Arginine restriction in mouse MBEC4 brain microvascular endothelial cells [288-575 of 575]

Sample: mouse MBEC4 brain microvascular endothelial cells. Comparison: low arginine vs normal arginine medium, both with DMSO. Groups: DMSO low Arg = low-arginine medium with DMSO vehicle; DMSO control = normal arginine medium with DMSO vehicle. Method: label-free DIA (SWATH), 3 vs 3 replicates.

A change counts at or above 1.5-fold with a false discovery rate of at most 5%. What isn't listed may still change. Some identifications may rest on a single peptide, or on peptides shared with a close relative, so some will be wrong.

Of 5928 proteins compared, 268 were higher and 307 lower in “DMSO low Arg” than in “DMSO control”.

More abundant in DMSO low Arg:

| gene name | protein | fold |
| --- | --- | --- |
| Junb | Transcription factor JunB | 1.7x |
| Cdc123 | Translation initiation factor eIF2 assembly protein | 1.7x |
| Hmga1 | High mobility group protein HMG-I/HMG-Y | 1.7x |
| Bzw1 | eIF5-mimic protein 2 | 1.7x |
| Fcf1 | rRNA-processing protein FCF1 homolog | 1.7x |
| Polr3f | DNA-directed RNA polymerase III subunit RPC6 | 1.7x |
| Mybbp1a | Myb-binding protein 1A | 1.7x |
| Ube2j1 | Ubiquitin-conjugating enzyme E2 J1 | 1.7x |
| Usp36 | Ubiquitin carboxyl-terminal hydrolase 36 | 1.7x |
| Ttk | Dual specificity protein kinase TTK | 1.7x |
| Srprb | Signal recognition particle receptor subunit beta | 1.7x |
| Znf330 | Zinc finger protein 330 | 1.7x |
| Pcmtd1 | Protein-L-isoaspartate O-methyltransferase domain-containing protein 1 | 1.7x |
| Hmga2 | High mobility group protein HMGI-C | 1.6x |
| Pdcd11 | Protein RRP5 homolog | 1.6x |
| Wdr36 | WD repeat domain 36 | 1.6x |
| Smtn | Smoothelin | 1.6x |
| Lsm12 | Protein LSM12 | 1.6x |
| Rad51 | DNA repair protein RAD51 homolog 1 | 1.6x |
| Sgtb | Small glutamine-rich tetratricopeptide repeat-containing protein beta | 1.6x |
| Bzw2 | eIF5-mimic protein 1 | 1.6x |
| Srm | Spermidine synthase | 1.6x |
| Ipo7 | Importin-7 | 1.6x |
| Marcksl1 | MARCKS-related protein | 1.6x |
| Pdlim7 | PDZ and LIM domain protein 7 | 1.6x |
| Med29 | Mediator of RNA polymerase II transcription subunit 29 | 1.6x |
| Nsun2 | RNA cytosine C(5)-methyltransferase NSUN2 | 1.6x |
| Ccdc59 | Thyroid transcription factor 1-associated protein 26 | 1.6x |
| Eef1akmt4-Ece2/Eef1akmt4 | EEF1AKMT4-ECE2 readthrough transcript protein | 1.6x |
| Nfya | Nuclear transcription factor Y subunit alpha | 1.6x |
| Parvb | Beta-parvin | 1.6x |
| Txnl4a | Thioredoxin-like protein 4A | 1.6x |
| Nap1l1 | Nucleosome assembly protein 1-like 1 | 1.6x |
| Wdr3 | WD repeat-containing protein 3 | 1.6x |
| Sdad1 | Protein SDA1 homolog | 1.6x |
| Tnfrsf10b | Tumor necrosis factor receptor superfamily member 10B | 1.6x |
| Npm1 | Nucleophosmin | 1.6x |
| Rrp15 | RRP15-like protein | 1.6x |
| Tgfb1i1 | Transforming growth factor beta-1-induced transcript 1 protein | 1.6x |
| Q8VCE4 | Uncharacterized protein C9orf40 homolog | 1.6x |
| Sdc1 | Syndecan-1 | 1.6x |
| Shcbp1 | SHC SH2 domain-binding protein 1 | 1.6x |
| Mphosph10 | U3 small nucleolar ribonucleoprotein protein MPP10 | 1.6x |
| Timm9 | Mitochondrial import inner membrane translocase subunit Tim9 | 1.6x |
| Imp3 | U3 small nucleolar ribonucleoprotein protein IMP3 | 1.6x |
| Brix1 | Ribosome biogenesis protein BRX1 homolog | 1.6x |
| Tcof1 | Treacle protein | 1.6x |
| Ppp1r2 | Protein phosphatase inhibitor 2 | 1.6x |
| Opa3 | Optic atrophy 3 protein homolog | 1.6x |
| Znf622 | Cytoplasmic 60S subunit biogenesis factor ZNF622 | 1.6x |
| Sesn2 | Sestrin-2 | 1.6x |
| Utp15 | U3 small nucleolar RNA-associated protein 15 homolog | 1.6x |
| Nop2 | 28S rRNA (cytosine-C(5))-methyltransferase | 1.6x |
| Tbl3 | Transducin beta-like protein 3 | 1.6x |
| Abcf2 | ATP-binding cassette sub-family F member 2 | 1.6x |
| Rheb | GTP-binding protein Rheb | 1.6x |
| Nol6 | Nucleolar protein 6 | 1.6x |
| Dnttip2 | Deoxynucleotidyltransferase terminal-interacting protein 2 | 1.6x |
| Gnl3 | Guanine nucleotide-binding protein-like 3 | 1.6x |
| Znf280c | Zinc finger protein 280C | 1.6x |
| Cebpz | CCAAT/enhancer-binding protein zeta | 1.6x |
| Utp18 | U3 small nucleolar RNA-associated protein 18 homolog | 1.6x |
| Dhps | Deoxyhypusine synthase | 1.6x |
| Mob1a/Mob1b | MOB kinase activator 1A | 1.6x |
| Eef1b | Elongation factor 1-beta | 1.6x |
| Utp3 | Something about silencing protein 10 | 1.6x |
| Mafg | Transcription factor MafG | 1.6x |
| Kif20a | Kinesin-like protein KIF20A | 1.6x |
| Wdr12 | Ribosome biogenesis protein WDR12 | 1.6x |
| Tnfrsf23 | Tumor necrosis factor receptor superfamily member 23 | 1.6x |
| Rnf114 | E3 ubiquitin-protein ligase RNF114 | 1.6x |
| Ncl | Nucleolin | 1.6x |
| Pak1ip1 | p21-activated protein kinase-interacting protein 1 | 1.6x |
| Zfp292 | Zinc finger protein 292 | 1.6x |
| Aif1l | Allograft inflammatory factor 1-like | 1.6x |
| Mettl1 | tRNA (guanine-N(7)-)-methyltransferase | 1.6x |
| Ttl | Tubulin--tyrosine ligase | 1.6x |
| Wdr4 | tRNA (guanine-N(7)-)-methyltransferase non-catalytic subunit WDR4 | 1.6x |
| Rpusd1 | RNA pseudouridylate synthase domain-containing protein 1 | 1.6x |
| Nop16 | Nucleolar protein 16 | 1.6x |
| Ddx54 | ATP-dependent RNA helicase DDX54 | 1.6x |
| Slc7a1 | High affinity cationic amino acid transporter 1 | 1.6x |
| Kif2c | Kinesin-like protein KIF2C | 1.6x |
| Impdh1 | Inosine-5'-monophosphate dehydrogenase 1 | 1.6x |
| Pabpc4 | Polyadenylate-binding protein | 1.6x |
| Dnajb2 | DnaJ homolog subfamily B member 2 | 1.6x |
| Plaur | Urokinase plasminogen activator surface receptor | 1.6x |
| Fam204a | Protein FAM204A | 1.6x |
| Nol10 | Nucleolar protein 10 | 1.5x |
| Ppan | Suppressor of SWI4 1 homolog | 1.5x |
| Srpk1 | SRSF protein kinase 1 | 1.5x |
| Rangap1 | Ran GTPase-activating protein 1 | 1.5x |
| Polr1b | DNA-directed RNA polymerase I subunit RPA2 | 1.5x |
| Krit1 | Krev interaction trapped protein 1 | 1.5x |
| Racgap1 | Rac GTPase-activating protein 1 | 1.5x |
| Cbx4 | E3 SUMO-protein ligase CBX4 | 1.5x |
| Csrp2 | Cysteine and glycine-rich protein 2 | 1.5x |
| Ubtf | Nucleolar transcription factor 1 | 1.5x |
| Ebna1bp2 | Probable rRNA-processing protein EBP2 | 1.5x |
| Ndc80 | Kinetochore protein NDC80 homolog | 1.5x |
| Chchd4 | Mitochondrial intermembrane space import and assembly protein 40 | 1.5x |
| Dipk2a | Divergent protein kinase domain 2A | 1.5x |
| Eif5a2/Eif5a | Eukaryotic translation initiation factor 5A-2 | 1.5x |
| Fkbp4 | Peptidyl-prolyl cis-trans isomerase FKBP4 | 1.5x |
| Nop56 | Nucleolar protein 56 | 1.5x |
| Cd72 | B-cell differentiation antigen CD72 | 1.5x |
| Prmt3 | Protein arginine N-methyltransferase 3 | 1.5x |
| Rrp9 | U3 small nucleolar RNA-interacting protein 2 | 1.5x |
| Q9D937 | Uncharacterized protein C11orf98 homolog | 1.5x |
| Dtl | Denticleless protein homolog | 1.5x |
| Tle3 | Transducin-like enhancer protein 3 | 1.5x |
| Phf5a | PHD finger-like domain-containing protein 5A | 1.5x |
| Sumo1 | Small ubiquitin-related modifier 1 | 1.5x |
| Ccdc174 | Coiled-coil domain-containing protein 174 | 1.5x |
| Tef | Thyrotroph embryonic factor | 1.5x |
| Nop58 | Nucleolar protein 58 | 1.5x |
| Pnpla2 | Patatin-like phospholipase domain-containing protein 2 | 1.5x |
| Pyroxd1 | Pyridine nucleotide-disulfide oxidoreductase domain-containing protein 1 | 1.5x |
| Bcar1 | Breast cancer anti-estrogen resistance protein 1 | 1.5x |
| Sass6 | Spindle assembly abnormal protein 6 homolog | 1.5x |
| Nufip2 | FMR1-interacting protein NUFIP2 | 1.5x |
| Cyb5b | Cytochrome b5 type B | 1.5x |
| Set | Protein SET | 1.5x |
| Yy1 | Transcriptional repressor protein YY1 | 1.5x |
| Polr1g | DNA-directed RNA polymerase I subunit RPA34 | 1.5x |
| Smndc1 | Survival of motor neuron-related-splicing factor 30 | 1.5x |
| Fam136a | Protein FAM136A | 1.5x |
| Upf1 | Regulator of nonsense transcripts 1 | 1.5x |
| Fhl1 | Four and a half LIM domains protein 1 | 1.5x |
| Rrp7a | Ribosomal RNA-processing protein 7 homolog A | 1.5x |
| Atxn2l | Ataxin-2-like protein | 1.5x |
| Banp | Protein BANP | 1.5x |
| Necap1 | Adaptin ear-binding coat-associated protein 1 | 1.5x |
| Txnrd3 | Thioredoxin reductase 3 | 1.5x |
| Nol7 | U3 small nucleolar RNA-associated protein NOL7 | 1.5x |
| Spout1 | 28S rRNA (uridine-N(3))-methyltransferase | 1.5x |

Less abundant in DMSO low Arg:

| symbol | description | fold |
| --- | --- | --- |
| Mtmr3 | Phosphatidylinositol-3,5-bisphosphate 3-phosphatase MTMR3 | 1.7x |
| Hltf | Helicase-like transcription factor | 1.7x |
| Nf1 | Neurofibromin | 1.7x |
| Irf9 | Interferon regulatory factor 9 | 1.7x |
| Acot2 | Acyl-coenzyme A thioesterase 2, mitochondrial | 1.7x |
| S100a13 | Protein S100-A13 | 1.7x |
| Dcxr | L-xylulose reductase | 1.7x |
| Ap5z1 | AP-5 complex subunit zeta-1 | 1.7x |
| Arb2a | Cotranscriptional regulator ARB2A | 1.7x |
| Mgst1 | Microsomal glutathione S-transferase 1 | 1.7x |
| Rabl2 | Rab-like protein 2A | 1.7x |
| Mtarc2 | Mitochondrial amidoxime reducing component 2 | 1.7x |
| Cgnl1 | Cingulin-like protein 1 | 1.7x |
| Axin1 | Axin-1 | 1.7x |
| Atg4a | Cysteine protease ATG4A | 1.7x |
| Wipf2 | WAS/WASL-interacting protein family member 2 | 1.7x |
| Sirt4 | NAD-dependent protein lipoamidase sirtuin-4, mitochondrial | 1.7x |
| Atad2 | ATPase family AAA domain-containing protein 2 | 1.7x |
| Avpi1 | Arginine vasopressin-induced protein 1 | 1.7x |
| Nek3 | Serine/threonine-protein kinase Nek3 | 1.7x |
| Fuca1 | Tissue alpha-L-fucosidase | 1.7x |
| Decr2 | Peroxisomal 2,4-dienoyl-CoA reductase [(3E)-enoyl-CoA-producing] | 1.7x |
| Rnf213 | E3 ubiquitin-protein ligase RNF213 | 1.7x |
| Map2k6 | Dual specificity mitogen-activated protein kinase kinase 6 | 1.7x |
| Fv4 | MLV-related proviral Env polyprotein | 1.6x |
| Ift140 | Intraflagellar transport protein 140 homolog | 1.6x |
| Dnmt1 | DNA (cytosine-5)-methyltransferase 1 | 1.6x |
| Rmdn1 | Regulator of microtubule dynamics protein 1 | 1.6x |
| Hebp1 | Heme-binding protein 1 | 1.6x |
| Yipf4 | Protein YIPF4 | 1.6x |
| Lmbrd1 | Lysosomal cobalamin transport escort protein LMBD1 | 1.6x |
| Nit1 | Deaminated glutathione amidase | 1.6x |
| Coro1b | Coronin-1B | 1.6x |
| Tm9sf1 | Transmembrane 9 superfamily member 1 | 1.6x |
| Myo6 | Unconventional myosin-VI | 1.6x |
| H2-Q4 | Histocompatibility 2, Q region locus 4 | 1.6x |
| Eif4ebp2 | Eukaryotic translation initiation factor 4E-binding protein 2 | 1.6x |
| Glt8d1 | Glycosyltransferase 8 domain-containing protein 1 | 1.6x |
| Col4a1 | Collagen alpha-1(IV) chain | 1.6x |
| Map2k5 | Dual specificity mitogen-activated protein kinase kinase 5 | 1.6x |
| Plod1 | Procollagen-lysine,2-oxoglutarate 5-dioxygenase 1 | 1.6x |
| Coq9 | Ubiquinone biosynthesis protein COQ9, mitochondrial | 1.6x |
| Fmnl2/Fmnl3 | Formin-like protein 2 | 1.6x |
| Cul7 | Cullin-7 | 1.6x |
| H2-K1 | H-2 class I histocompatibility antigen, K-B alpha chain | 1.6x |
| Ctsl | Procathepsin L | 1.6x |
| Grcc10 | Protein C10 | 1.6x |
| Uap1l1 | UDP-N-acetylhexosamine pyrophosphorylase-like protein 1 | 1.6x |
| Gns | N-acetylglucosamine-6-sulfatase | 1.6x |
| Nqo2 | Ribosyldihydronicotinamide dehydrogenase [quinone] | 1.6x |
| Ikbip | Inhibitor of nuclear factor kappa-B kinase-interacting protein | 1.6x |
| Bcas3 | BCAS3 microtubule associated cell migration factor | 1.6x |
| Col8a1 | Collagen alpha-1(VIII) chain | 1.6x |
| Nphp1 | Nephrocystin-1 | 1.6x |
| Map1a | Microtubule-associated protein 1A | 1.6x |
| Pitpnm1 | Membrane-associated phosphatidylinositol transfer protein 1 | 1.6x |
| Dennd2b | DENN domain-containing protein 2B | 1.6x |
| Chkb | Choline/ethanolamine kinase | 1.6x |
| Spg21 | Maspardin | 1.6x |
| Metap1d | Methionine aminopeptidase 1D, mitochondrial | 1.6x |
| Plgrkt | Plasminogen receptor (KT) | 1.6x |
| Mpp2 | MAGUK p55 subfamily member 2 | 1.6x |
| Gstm4/Gstm2 | Glutathione S-transferase Mu 4 | 1.6x |
| Aars1 | Alanine--tRNA ligase, cytoplasmic | 1.6x |
| Ldhb | L-lactate dehydrogenase B chain | 1.6x |
| Fdps | Farnesyl pyrophosphate synthase | 1.6x |
| Derl1 | Derlin-1 | 1.6x |
| Eno3 | Beta-enolase | 1.6x |
| Aplp2 | Amyloid beta precursor like protein 2 | 1.6x |
| Arrdc1 | Arrestin domain-containing protein 1 | 1.6x |
| Telo2 | Telomere length regulation protein TEL2 homolog | 1.6x |
| Rida | 2-iminobutanoate/2-iminopropanoate deaminase | 1.6x |
| Aplf | Aprataxin and PNK-like factor | 1.6x |
| Trim3 | Tripartite motif-containing protein 3 | 1.6x |
| Scpep1 | Retinoid-inducible serine carboxypeptidase | 1.6x |
| Acyp1 | Acylphosphatase-1 | 1.6x |
| Tspan6 | Tetraspanin-6 | 1.6x |
| Sqle | Squalene monooxygenase | 1.6x |
| Cystm1 | Cysteine-rich and transmembrane domain-containing protein 1 | 1.6x |
| Wdr91 | WD repeat-containing protein 91 | 1.6x |
| Gprasp3 | G protein-coupled receptor associated sorting protein 3 | 1.6x |
| Gsdmd | Gasdermin-D | 1.6x |
| Ephx1 | Epoxide hydrolase 1 | 1.6x |
| Pten | Phosphatidylinositol 3,4,5-trisphosphate 3-phosphatase and dual-specificity protein phosphatase PTEN | 1.6x |
| Ivd | Isovaleryl-CoA dehydrogenase, mitochondrial | 1.6x |
| Clcn7 | H(+)/Cl(-) exchange transporter 7 | 1.6x |
| Trex1 | Three-prime repair exonuclease 1 | 1.6x |
| Myo1d | Unconventional myosin-Id | 1.6x |
| Galk2 | N-acetylgalactosamine kinase | 1.6x |
| Sipa1 | Signal-induced proliferation-associated protein 1 | 1.6x |
| Nherf2 | Na(+)/H(+) exchange regulatory cofactor NHE-RF2 | 1.6x |
| Pc | Pyruvate carboxylase, mitochondrial | 1.6x |
| Golim4 | Golgi integral membrane protein 4 | 1.6x |
| Sqor | Sulfide:quinone oxidoreductase, mitochondrial | 1.6x |
| Agl | Glycogen debranching enzyme | 1.6x |
| Acadm | Medium-chain specific acyl-CoA dehydrogenase, mitochondrial | 1.6x |
| Idi1 | Isopentenyl-diphosphate Delta-isomerase 1 | 1.6x |
| Lactb2 | Endoribonuclease LACTB2 | 1.6x |
| Bckdha | 2-oxoisovalerate dehydrogenase subunit alpha, mitochondrial | 1.5x |
| Akt2/Akt3/Akt1 | RAC-beta serine/threonine-protein kinase | 1.5x |
| Sdcbp | Syntenin-1 | 1.5x |
| Nab2 | NGFI-A-binding protein 2 | 1.5x |
| Add1 | Alpha-adducin | 1.5x |
| Csad | Cysteine sulfinic acid decarboxylase | 1.5x |
| Parp10 | Protein mono-ADP-ribosyltransferase PARP10 | 1.5x |
| Pdk3 | [Pyruvate dehydrogenase (acetyl-transferring)] kinase isozyme 3, mitochondrial | 1.5x |
| Tapbpl | Tapasin-related protein | 1.5x |
| Riok2 | Serine/threonine-protein kinase RIO2 | 1.5x |
| P4ha1 | Prolyl 4-hydroxylase subunit alpha-1 | 1.5x |
| Parp3 | Protein mono-ADP-ribosyltransferase PARP3 | 1.5x |
| Tti1 | TELO2-interacting protein 1 homolog | 1.5x |
| P2rx4 | P2X purinoceptor 4 | 1.5x |
| Lamb2 | Laminin subunit beta-2 | 1.5x |
| Klc2 | Kinesin light chain 2 | 1.5x |
| Crebbp | Histone lysine acetyltransferase CREBBP | 1.5x |
| Stat1 | Signal transducer and activator of transcription 1 | 1.5x |
| Dgat1 | Diacylglycerol O-acyltransferase 1 | 1.5x |
| Helz2 | 3'-5' exoribonuclease HELZ2 | 1.5x |
| Ppt1 | Palmitoyl-protein thioesterase 1 | 1.5x |
| Zdhhc6 | Palmitoyltransferase ZDHHC6 | 1.5x |
| Phrf1 | PHD and RING finger domain-containing protein 1 | 1.5x |
| Chst14 | Carbohydrate sulfotransferase 14 | 1.5x |
| Pkn1 | Serine/threonine-protein kinase N1 | 1.5x |
| Gstm5 | Glutathione S-transferase Mu 5 | 1.5x |
| Tmem43 | Transmembrane protein 43 | 1.5x |
| Fads2 | Acyl-CoA 6-desaturase | 1.5x |
| P4ha2 | Prolyl 4-hydroxylase subunit alpha-2 | 1.5x |
| Ift22 | Intraflagellar transport protein 22 homolog | 1.5x |
| Bpgm | Bisphosphoglycerate mutase | 1.5x |
| Hexd | Hexosaminidase D | 1.5x |
| Echs1 | Enoyl-CoA hydratase, mitochondrial | 1.5x |
| Pold3 | DNA polymerase delta subunit 3 | 1.5x |
| Unc119 | Protein unc-119 homolog A | 1.5x |
| Ltv1 | Protein LTV1 homolog | 1.5x |
| Mipep | Mitochondrial intermediate peptidase | 1.5x |
| Scrn1 | Secernin-1 | 1.5x |
| Coro7 | Coronin-7 | 1.5x |
| Cbr4 | 3-oxoacyl-[acyl-carrier-protein] reductase | 1.5x |
| S100a1 | Protein S100-A1 | 1.5x |
| Cnp | 2',3'-cyclic-nucleotide 3'-phosphodiesterase | 1.5x |
| Nenf | Neudesin | 1.5x |
| Lig1 | DNA ligase 1 | 1.5x |
| Lonp1 | Lon protease homolog, mitochondrial | 1.5x |
| Mycbp2 | E3 ubiquitin-protein ligase MYCBP2 | 1.5x |
| Paox | Peroxisomal N(1)-acetyl-spermine/spermidine oxidase | 1.5x |
| Cyp51a1 | Lanosterol 14-alpha demethylase | 1.5x |
| Acads | Short-chain specific acyl-CoA dehydrogenase, mitochondrial | 1.5x |
| Dhrs1 | Dehydrogenase/reductase SDR family member 1 | 1.5x |
| Ift172 | Intraflagellar transport protein 172 homolog | 1.5x |
| Jup | Junction plakoglobin | 1.5x |
| Hax1 | HCLS1-associated protein X-1 | 1.5x |
| Ctsa | Lysosomal protective protein | 1.5x |